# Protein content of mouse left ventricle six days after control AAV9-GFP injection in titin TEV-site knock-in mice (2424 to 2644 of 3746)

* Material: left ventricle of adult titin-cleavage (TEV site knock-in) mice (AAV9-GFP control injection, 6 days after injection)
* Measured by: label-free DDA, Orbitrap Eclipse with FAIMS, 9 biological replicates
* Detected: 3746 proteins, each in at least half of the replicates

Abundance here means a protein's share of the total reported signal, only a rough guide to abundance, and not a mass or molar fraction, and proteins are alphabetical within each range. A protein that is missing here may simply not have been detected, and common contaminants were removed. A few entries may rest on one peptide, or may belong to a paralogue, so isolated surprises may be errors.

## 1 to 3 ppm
RIKEN cDNA 0610012G03 gene (0610012G03Rik) [A0A0J9YTR2]; ATP-binding cassette sub-family B member 6 (Abcb6) [Q9DC29]; ATP-binding cassette sub-family F member 3 (Abcf3) [Q8K268]; 1-acylglycerol-3-phosphate O-acyltransferase ABHD5 (Abhd5) [Q9DBL9]; ABI family member 3-binding protein (Abi3bp) [A0A338P6W9]; Long-chain-fatty-acid--CoA ligase 6 (Acsl6) [Q5F2C5]; Adenylate cyclase type 6 (Adcy6) [F8VQ52]; Afadin (Afdn) [E9Q852]; AKT-interacting protein (Aktip) [D3Z632]; 5-aminolevulinate synthase (Alas1) [A0A0R4J0X2]; Alpha-protein kinase 2 (Alpk2) [Q91ZB0]; Angiopoietin-related protein 2 (Angptl2) [Q9R045]; Angiopoietin-related protein 7 (Angptl7) [Q8R1Q3]; Brefeldin A-inhibited guanine nucleotide-exchange protein 1 (Arfgef1) [G3X9K3]; Arfaptin-1 (Arfip1) [G5E8V9]; Rho guanine nucleotide exchange factor 1 (Arhgef1) [Q61210]; Rho guanine nucleotide exchange factor 10-like protein (Arhgef10l) [A2AWP8]; RBR-type E3 ubiquitin transferase (Arih1) [H9KV21]; ADP-ribosylation factor-like protein 8A (Arl8a) [Q8VEH3]; Actin-related protein 2/3 complex subunit 1B (Arpc1b) [Q9WV32]; Autophagy protein 5 (Atg5) [Q99J83]; Calcium-transporting ATPase (Atp2a3) [E9Q559]; Beta-1,4-galactosyltransferase 1 (B4galt1) [P15535]; Biogenesis of lysosome-related organelles complex 1 subunit 1 (Bloc1s1) [D3YVM8]; Voltage-dependent L-type calcium channel subunit beta-2 (Cacnb2) [Q8CC27]; Aspartate carbamoyltransferase (Cad) [E9QAI5]; Calsequestrin-1 (Casq1) [O09165].
T-complex protein 1 subunit zeta-2 (Cct6b) [Q61390]; Cyclin-dependent kinase 4 (Cdk4) [E9Q9E4]; Ceramide transfer protein (Cert1) [Q9EQG9]; CDGSH iron-sulfur domain-containing protein 1 (Cisd1) [Q91WS0]; C-type lectin domain family 3, member b (Clec3b) [Q8CFZ6]; Putative lipid scramblase CLPTM1 (Clptm1) [Q8VBZ3]; CCHC-type zinc finger nucleic acid binding protein (Cnbp) [P53996]; CCR4-NOT transcription complex subunit 1 (Cnot1) [Q6ZQ08]; Cytochrome c oxidase assembly factor 5 (Coa5) [Q99M07]; Collagen alpha-1(XVIII) chain (Col18a1) [E9QPX1]; Procollagen galactosyltransferase 1 (Colgalt1) [Q8K297]; Protoheme IX farnesyltransferase, mitochondrial (Cox10) [Q8CFY5]; Cleavage and polyadenylation-specificity factor subunit 6 (Cpsf6) [H3BKW0]; Quinone oxidoreductase-like protein 2 (Cryzl2) [Q3UNZ8]; Cysteine sulfinic acid decarboxylase (Csad) [A0A2R8VHX0]; Cysteine and glycine-rich protein 1 (Csrp1) [P97315]; Pro-cathepsin H (Ctsh) [P49935]; Cytochrome P450 CYP2D22 (Cyp2d22) [Q9JKY7]; CYFIP-related Rac1 interactor B (Cyrib) [Q921M7]; Dehydrogenase/reductase SDR family member 7B (Dhrs7b) [Q99J47]; Protein diaphanous homolog 1 (Diaph1) [E9PV41]; Protein diaphanous homolog 2 (Diaph2) [Q6W4W7]; Distal membrane-arm assembly complex protein 2 (Dmac2) [A0A0U1RNX2]; DnaJ homolog subfamily B member 4 (Dnajb4) [Q9D832]; Dedicator of cytokinesis protein 10 (Dock10) [A0A0R4J2B7]; D-aminoacyl-tRNA deacylase 2 (Dtd2) [Q8BHA3]; Thymidylate kinase (Dtymk) [P97930].
Dual specificity phosphatase 28 (Dusp28) [Q8BTR5]; Elongation factor-like GTPase 1 (Efl1) [Q8C0D5]; Translation initiation factor eIF2B subunit beta (Eif2b2) [Q99LD9]; Elongator complex protein 3 (Elp3) [A0A286YDB8]; Ectonucleoside triphosphate diphosphohydrolase 5 (Entpd5) [Q3TQC7]; Epsin-3 (Epn3) [Q91W69]; Exocyst complex component 4 (Exoc4) [O35382]; Exocyst complex component 8 (Exoc8) [Q6PGF7]; Fatty acid-binding protein 5 (Fabp5) [Q05816]; FAS-associated factor 1 (Faf1) [P54731]; F-box only protein 22 (Fbxo22) [Q78JE5]; Fibroblast growth factor 1 (Fgf1) [P61148]; Formin-like protein 3 (Fmnl3) [Q6ZPF4]; Formin-binding protein 1 (Fnbp1) [A2AQ43]; Formin-binding protein 1-like (Fnbp1l) [E9PUK3]; Golgi-specific brefeldin A-resistance guanine nucleotide exchange factor 1 (Gbf1) [Q6DFZ1]; GRIP and coiled-coil domain-containing protein 2 (Gcc2) [Q8CHG3]; Glutamate--cysteine ligase catalytic subunit (Gclc) [P97494]; Sulfhydryl oxidase (Gfer) [A0A3Q4EGL6]; Predicted readthrough transcript (NMD candidate), 44502 (Gm44502) [A0A2R8VJW3]; Guanine nucleotide-binding protein G(i) subunit alpha-3 (Gnai3) [Q9DC51]; Glucosamine-6-phosphate deaminase 2 (Gnpda2) [Q9CRC9]; Golgin subfamily A member 2 (Golga2) [A0A6I8MX07]; Glycerol-3-phosphate acyltransferase 1, mitochondrial (Gpam) [Q61586]; Growth factor receptor-bound protein 14 (Grb14) [Q9JLM9]; Interferon-induced very large GTPase 1 (Gvin1) [L7N451]; H-2 class I histocompatibility antigen, D-B alpha chain (H2-D1) [P01899].
GDH/6PGL endoplasmic bifunctional protein (H6pd) [Q8CFX1]; Beta-hexosaminidase subunit alpha (Hexa) [P29416]; Heat shock 70 kDa protein 12A (Hspa12a) [Q8K0U4]; Hyccin (Hycc1) [Q6P9N1]; Iron-sulfur cluster assembly factor IBA57, mitochondrial (Iba57) [Q8CAK1]; Immediate early response 3-interacting protein 1 (Ier3ip1) [A0A494B9P9]; Immunoglobulin heavy variable 1-26 (Ighv1-26) [A0A075B5V0]; Immunoglobulin heavy variable 5-17 (Ighv5-17) [A0A075B5R1]; Immunoglobulin kappa variable 12-46 (Igkv12-46) [A0A140T8P6]; Immunity-related GTPase family M protein 3 (Igtp) [Q9DCE9]; Importin-9 (Ipo9) [E9QKZ2]; T-cell immunomodulatory protein (Itfg1) [Q99KW9]; Integrin beta-1-binding protein 2 (Itgb1bp2) [Q9R000]; Ketohexokinase (Khk) [A0A0J9YTU1]; Far upstream element-binding protein 2 (Khsrp) [Q3U0V1]; HMW-kininogen-II variant (Kng2) [Q6S9I2]; Laminin subunit alpha-3 (Lama3) [Q61789]; Legumain (Lgmn) [O89017]; VIP36-like protein (Lman2l) [P59481]; Acyl-CoA:lysophosphatidylglycerol acyltransferase 1 (Lpgat1) [Q91YX5]; Leucine-rich repeat-containing protein 57 (Lrrc57) [B0R031]; Leucine-rich repeat flightless-interacting protein 1 (Lrrfip1) [A0A087WSF5]; Putative RNA-binding protein Luc7-like 2 (Luc7l2) [E9Q715]; Macrophage galactose N-acetyl-galactosamine-specific lectin 2 (Mgl2) [F6QSC4]; Transport and Golgi organization protein 1 homolog (Mia3) [Q8BI84]; Ubiquitin carboxyl-terminal hydrolase MINDY-1 (Mindy1) [Q76LS9]; MMS19 nucleotide excision repair protein homolog (Mms19) [Q9D071].
Large ribosomal subunit protein uL30m (Mrpl30) [Q9D7N6]; Peptidyl-tRNA hydrolase ICT1, mitochondrial (Mrpl58) [A2A6T4]; Small ribosomal subunit protein mS23 (Mrps23) [Q8VE22]; Small ribosomal subunit protein uS3m (Mrps24) [Q9CQV5]; Mitochondrial ubiquitin ligase activator of NFKB 1 (Mul1) [Q8VCM5]; N-alpha-acetyltransferase 25, NatB auxiliary subunit (Naa25) [Q8BWZ3]; Alpha-N-acetylgalactosaminidase (Naga) [Q9QWR8]; Neurobeachin-like 1 (Nbeal1) [E9PYP2]; Ninjurin-1 (Ninj1) [O70131]; Nucleolar protein 56 (Nop56) [Q9D6Z1]; Neuropilin-1 (Nrp1) [P97333]; N-terminal Xaa-Pro-Lys N-methyltransferase 1 (Ntmt1) [Q8R2U4]; U8 snoRNA-decapping enzyme (Nudt16) [Q6P3D0]; Diphosphoinositol polyphosphate phosphohydrolase 2 (Nudt4) [Q8R2U6]; Nucleoside diphosphate-linked moiety X motif 6 (Nudt6) [Q8CH40]; Nuclear pore complex protein Nup160 (Nup160) [Q9Z0W3]; Nucleoporin 205 (Nup205) [B9EJ54]; Metalloendopeptidase OMA1, mitochondrial (Oma1) [Q9D8H7]; Oxysterol-binding protein (Osbpl9) [Q5FWX7]; Probable tRNA N6-adenosine threonylcarbamoyltransferase (Osgep) [A0A0R4J1Y3]; Deubiquitinase OTUD6B (Otud6b) [Q8K2H2]; Oxidoreductase-like domain-containing protein 1 (Oxld1) [Q9CR10]; Ig kappa chain V-V region MOPC 149 (P01636); Paladin (Pald1) [A0A0R4J007]; Presenilins-associated rhomboid-like protein, mitochondrial (Parl) [A0A338P6U4]; Protein PBDC1 (Pbdc1) [Q9D0B6]; Phosducin-like protein 3 (Pdcl3) [Q8BVF2].
Pyridoxal-dependent decarboxylase domain-containing protein 1 (Pdxdc1) [A0A0R4J034]; Prefoldin subunit 2 (Pfdn2) [F8WJ30]; 6-phosphofructo-2-kinase (Pfkfb2) [A0A087WRG0]; GPI-anchor transamidase component PIGS (Pigs) [Q6PD26]; Phosphatidylinositol 3-kinase regulatory subunit alpha (Pik3r1) [P26450]; Phosphatidylinositol 5-phosphate 4-kinase type-2 gamma (Pip4k2c) [Q91XU3]; Phospholipase A2 (Pla2g4a) [Q9DBX5]; Phosphoinositide phospholipase C (Plcb3) [A0A494B9C1]; Procollagen-lysine,2-oxoglutarate 5-dioxygenase 1 (Plod1) [Q9R0E2]; Phospholipid scramblase 1 (Plscr1) [Q9JJ00]; Phosphomannomutase 2 (Pmm2) [Q9Z2M7]; Bifunctional polynucleotide phosphatase/kinase (Pnkp) [Q9JLV6]; Protein phosphatase 1 regulatory subunit 12A (Ppp1r12a) [Q9DBR7]; Serine/threonine-protein phosphatase 6 regulatory subunit 1 (Ppp6r1) [A0A0U1RNI2]; Lysosomal Pro-X carboxypeptidase (Prcp) [Q7TMR0]; Guanine nucleotide-exchange factor SEC12 (Preb) [Q9WUQ2]; Phosphoribosyl pyrophosphate synthase-associated protein 2 (Prpsap2) [Q8R574]; Polypyrimidine tract-binding protein 3 (Ptbp3) [G3UZ01]; Retinol dehydrogenase 14 (Rdh14) [Q9ERI6]; Antiviral innate immune response receptor RIG-I (Rigi) [Q6Q899]; Regulator of microtubule dynamics protein 3 (Rmdn3) [Q3UJU9]; E3 ubiquitin-protein ligase RNF213 (Rnf213) [A0A171EBL2]; RING-box protein 2 (Rnf7) [Q9WTZ1]; Large ribosomal subunit protein eL21 (Rpl21) [O09167]; Large ribosomal subunit protein eL31 (Rpl31) [P62900]; Ras-related GTP-binding protein A (Rraga) [Q80X95]; Ribonucleoside-diphosphate reductase large subunit (Rrm1) [P07742].
Ribosomal L1 domain-containing protein 1 (Rsl1d1) [Q8BVY0]; RNA 3'-terminal phosphate cyclase (RtcA) [Q9D7H3]; Ribosome maturation protein SBDS (Sbds) [P70122]; Selenocysteine lyase (Scly) [A0A0R4J069]; Protein transport protein Sec16A (Sec16a) [E9QAT4]; Septin-4 (Septin4) [A0A5F8MP96]; Septin-5 (Septin5) [Q9Z2Q6]; Signal-induced proliferation-associated protein 1 (Sipa1) [E9Q0Y4]; Amino acid transporter heavy chain SLC3A2 (Slc3a2) [P10852]; Choline transporter-like protein 1 (Slc44a1) [A2AMH4]; Anion exchange protein 3 (Slc4a3) [P16283]; Structural maintenance of chromosomes flexible hinge domain-containing protein 1 (Smchd1) [Q6P5D8]; Smoothelin (Smtn) [D3Z3Q3]; SNARE-associated protein Snapin (Snapin) [Q9Z266]; Beta-2-syntrophin (Sntb2) [Q61235]; SLIT-ROBO Rho GTPase-activating protein 2 (Srgap2) [Q91Z67]; Signal recognition particle subunit SRP68 (Srp68) [Q8BMA6]; Syntaxin-16 (Stx16) [Q8BVI5]; Syntaxin-2 (Stx2) [Q00262]; Sulfotransferase (Sult1a1) [E9QNL5]; Switch-associated protein 70 (Swap70) [Q6A028]; Tyrosine-protein kinase SYK (Syk) [P48025]; Synemin (Synm) [A0A140LJ79]; T cell activation inhibitor, mitochondrial (Tcaim) [G3X983]; Protein THEM6 (Them6) [Q80ZW2]; Threonine synthase-like 1 (Thnsl1) [A2AUG7]; Threonine synthase-like 2 (Thnsl2) [Q80W22].
Thyroid hormone receptor-associated protein 3 (Thrap3) [Q569Z6]; Nucleolysin TIAR (Tial1) [Q921W2]; Mitochondrial import inner membrane translocase subunit Tim17-B (Timm17b) [Q9Z0V7]; Mitochondrial import inner membrane translocase subunit Tim8 A (Timm8a1) [Q9WVA2]; Metalloproteinase inhibitor 3 (Timp3) [P39876]; Transmembrane emp24 domain-containing protein 3 (Tmed3) [Q78IS1]; Complex I assembly factor TMEM126B, mitochondrial (Tmem126b) [Q9D1R1]; Transmembrane protein 223 (Tmem223) [Q9CQE2]; Thioredoxin-related transmembrane protein 2 (Tmx2) [Q9D710]; DNA topoisomerase 1 (Top1) [Q04750]; E3 ubiquitin/ISG15 ligase TRIM25 (Trim25) [Q5SU71]; Transcription intermediary factor 1-beta (Trim28) [Q62318]; E3 ubiquitin-protein ligase TRIP12 (Trip12) [A0A087WNZ7]; Multifunctional methyltransferase subunit TRM112-like protein (Trmt112) [Q9DCG9]; Tetraspanin (Tspan9) [A0A0J9YTS4]; Thioredoxin domain-containing protein 12 (Txndc12) [Q9CQU0]; Thioredoxin domain-containing protein 9 (Txndc9) [A0A0A6YWP9]; NEDD8-conjugating enzyme UBE2F (Ube2f) [Q9CY34]; NEDD8-conjugating enzyme Ubc12 (Ube2m) [P61082]; Ubiquitin conjugation factor E4 B (Ube4b) [Q9ES00]; Ubiquitin-like protein 4A (Ubl4a) [P21126]; UBX domain-containing protein 11 (Ubxn11) [I7HPX9]; Vacuolar protein-sorting-associated protein 36 (Vps36) [Q91XD6]; WASH complex subunit 5 (Washc5) [Q8C2E7]; Actin nucleation-promoting factor WASL (Wasl) [Q91YD9]; WD repeat-containing protein 41 (Wdr41) [Q3UDP0]; WD repeat, SAM and U-box domain-containing protein 1 (Wdsub1) [Q9D0I6].
Tyrosine-protein kinase Yes (Yes1) [Q04736]; Zinc finger and BTB domain-containing protein 20 (Zbtb20) [E0CYJ9]; Zinc finger CCCH domain-containing protein 15 (Zc3h15) [Q3TIV5]; Zinc finger CCHC domain-containing protein 8 (Zcchc8) [Q9CYA6]; Zinc finger FYVE domain-containing protein 16 (Zfyve16) [Q80U44].